Title: Mus musculus Diras2 (GTP-binding protein Di-Ras2)

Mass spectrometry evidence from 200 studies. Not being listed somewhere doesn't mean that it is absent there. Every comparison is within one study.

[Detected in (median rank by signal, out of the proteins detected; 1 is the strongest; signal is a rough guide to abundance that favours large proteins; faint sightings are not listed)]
• midbrain [no. 260 of 5100 (1 study)]
• frontal cortex [no. 580 of 4200 (3 studies, 280 to 1200)]
• corpus callosum [no. 700 of 5100 (2 studies, 670 to 730)]
• thalamus [no. 720 of 5200 (2 studies, 490 to 960)]
• primary neurons [no. 1000 of 9200 (1 study)]
• cultured hippocampal neurons [no. 700 of 4400 (1 study)]
• striatum [no. 760 of 4700 (11 studies, middle half 600 to 1000)]
• forebrain excitatory neurons [no. 780 of 4700 (1 study)]
• prefrontal cortex [no. 860 of 5600 (4 studies, 590 to 1400)]
• cortex [no. 670 of 3400 (4 studies, 530 to 1100)]
• hippocampal CA pyramidal cell layer [no. 730 of 3800 (1 study)]
• cerebral cortex [no. 830 of 4800 (14 studies, middle half 750 to 930)]
• nucleus accumbens [no. 500 of 1700 (4 studies, 64 to 780)]
• brain [no. 830 of 4400 (46 studies, middle half 710 to 1200)]
• hippocampus [no. 810 of 4100 (44 studies, middle half 700 to 1100)]
• caudate putamen [no. 570 of 1500 (1 study)]
• hippocampal graft (Homo sapiens with Mus musculus) [no. 1400 of 7600 (1 study)]
• hippocampal neurons [no. 1400 of 7300 (2 studies, 960 to 1900)]
• hypothalamus [no. 1300 of 5000 (8 studies, middle half 930 to 2300)]
• motor cortex [no. 820 of 2100 (1 study)]
• mixed forebrain culture [no. 1100 of 3300 (1 study)]
• olfactory bulb [no. 1400 of 4800 (2 studies, 990 to 1800)]
• medial prefrontal cortex [no. 990 of 2400 (1 study)]
• cerebellum [no. 1200 of 3600 (11 studies, middle half 920 to 1500)]
• retina [no. 1400 of 4500 (10 studies, middle half 1200 to 1600)]
• ventral tegmental area [no. 1200 of 3200 (1 study)]
• medial forebrain bundle [no. 810 of 1500 (1 study)]
• dentate gyrus granule cell layer [no. 1300 of 3700 (1 study)]
• forebrain [no. 940 of 1800 (1 study)]
• ventral mesencephalon [no. 840 of 1500 (1 study)]
• neural retina [no. 1800 of 6200 (2 studies, 1700 to 1800)]
• hippocampal slice culture [no. 980 of 1800 (1 study)]
• brainstem [no. 1700 of 5000 (2 studies, 1500 to 2000)]
• spinal cord [no. 1500 of 3300 (5 studies, 1200 to 2100)]
• cortical neurons [no. 1900 of 4900 (7 studies, 730 to 3300)]
• dentate gyrus [no. 1700 of 3800 (2 studies, 1100 to 2400)]
• peripheral nerve [no. 1500 of 2900 (1 study)]
• sciatic nerve [no. 2300 of 6700 (4 studies, 1100 to 3300)]
• MII oocytes [no. 2200 of 5200 (2 studies, 2000 to 2400)]
• cortical thymic epithelial cells [no. 1700 of 2900 (1 study)]
• dorsal root ganglion [no. 2900 of 7900 (3 studies, 2100 to 3500)]
• thymus [no. 4700 of 8000 (1 study)]

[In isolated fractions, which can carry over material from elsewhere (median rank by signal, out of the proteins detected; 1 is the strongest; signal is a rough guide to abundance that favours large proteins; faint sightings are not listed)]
• cerebral cortex, cytosol [no. 410 of 8200 (1 study)]
• hippocampus, cytosol [no. 440 of 7800 (1 study)]
• brain, myelin [no. 200 of 1000 (1 study)]
• striatum, synaptosomes [no. 620 of 7800 (1 study)]
• cortical neuron neurites, neurites [no. 500 of 4500 (1 study)]
• cerebral cortex, synaptosomes [no. 650 of 6400 (2 studies, 630 to 670)]
• striatum, synaptic membranes [no. 470 of 2400 (1 study)]
• hippocampus, autophagic vesicles [no. 450 of 1800 (1 study)]
• hippocampus, synaptosomes [no. 770 of 4900 (4 studies, 700 to 920)]
• brain, synaptic vesicles [no. 620 of 3100 (1 study)]
• frontal cortex, synaptosomes [no. 620 of 2800 (1 study)]
• cortical neuron soma, soma [no. 910 of 5800 (1 study)]
• brain, synaptoneurosomes [no. 790 of 4300 (1 study)]
• brain, mitochondria [no. 520 of 1900 (1 study)]
• cerebral cortex, synaptoneurosomes [no. 1100 of 8600 (1 study)]
• cortical neurons, membranes [no. 590 of 2100 (1 study)]
• hippocampus, P2 membrane fraction [no. 750 of 2900 (1 study)]
• cerebellum, synaptic membranes [no. 840 of 3000 (1 study)]
• synaptosomes [no. 850 of 3000 (1 study)]
• brain, extracellular vesicles [no. 950 of 3700 (1 study)]

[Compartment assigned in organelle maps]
• mitochondrion (UniProt gives cell membrane) [E14TG2a cells]

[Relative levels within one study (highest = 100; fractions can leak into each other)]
• brain 100, liver 10, kidney 8
• MII oocytes 100, late 1-cell embryo 73, late 2-cell embryo 18
• MII oocytes 100, late 1-cell embryo 38, late 2-cell embryo 20, 4-cell embryo 18, down to morula 15
• cerebral cortex 100, hippocampus 83, cerebellum 47
• brain 100, liver 16, kidney 14
• brain 100, stomach 4, large intestine 3
• dorsal spinal cord 100, sciatic nerve 69, dorsal root ganglion 31
• frontal cortex 100, striatum 96, hippocampus 84, septum 82, down to olfactory bulb 47

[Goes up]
• 4 weeks vs 1 week of age — brain of C57BL/6J mice — 2.5x (n=9)
• Elp3 knockout vs control, both with 50 nM rapamycin — mouse EPP2 pancreatic cancer cells with doxycycline-induced Cas9 — 2.4x (n=5)
• 14-week-old vs 4-week-old females — sciatic nerve of C57BL/6J mice — 2.4x (n=3)

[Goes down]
• heterozygous Chchd10 mutant knock-in vs wild type — heart tissue of mice — 1.7x (n=4)
• late 2-cell embryos vs late 1-cell embryos — late 2-cell embryos of B6D2F1 mice vs late 1-cell embryos of B6D2F1 mice — 4.1x (n=2)
• R6/2 vs non-carrier, both with astrocyte-targeted ZFP — striatum of mice — 1.6x (n=3)

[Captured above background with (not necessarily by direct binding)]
• anti-RBM5 mouse antibody pull-down vs no-antibody control, wild type — brain tissue of wild-type and R6/2 Huntington's disease model mice, co-immunoprecipitation — 2.6x (n=4)
• anti-RBM5 rabbit antibody pull-down vs no-antibody control, wild type — brain tissue of wild-type and R6/2 Huntington's disease model mice, co-immunoprecipitation — 2.2x (n=4)
• PSD95-FLAG pull-down vs no-FLAG control — anti-FLAG pull-downs from hippocampus of P150 mice — quantified only in P150 hippocampus WT (n=3)
• Advillin-Cre TurboID vs Cre-negative control, both given biotin water — streptavidin pull-downs from plantar paw skin of adult mice fed biotin water — quantified only in TurboID peripheral terminals (n=9)
• APEX2 labeling vs APEX2-negative control — streptavidin pull-downs from striatum of adult mice with APEX2 expressed in dopaminergic neurons — quantified only in Str APEX2 (n=4)
• Anxa1-Cre APEX2 pull-down vs Cre-negative control, Lrrk2 G2019S vehicle — streptavidin pull-downs of APEX2-biotinylated proteins from the substantia nigra pars compacta of adult mice with Anxa1-Cre-targeted dopamine neurons — 5.1x (n=3)

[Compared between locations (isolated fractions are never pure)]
• brain capillary fraction vs whole brain lysate — Mus musculus — quantified only in whole brain (n=4)
• cerebellum vs hippocampus, males — Mus musculus synaptic membranes — 2.2x higher (n=4)
• cerebellum vs frontal cortex — Mus musculus — 1.8x lower (n=8)
• cTECs vs mTECs — Mus musculus — 1.4x higher (n=3)
• dentate gyrus granule cells vs CA pyramidal cells — Mus musculus — 2x lower (n=2)
• dorsal spinal cord vs dorsal root ganglia — Mus musculus — 3.2x higher (n=6)
• kidney vs brain — Mus musculus — 13x lower (n=2)
• kidney vs brain — Mus musculus — 7.4x lower (n=2)
• liver vs brain — Mus musculus — 9.9x lower (n=2)
• liver vs brain — Mus musculus — 6.5x lower (n=2)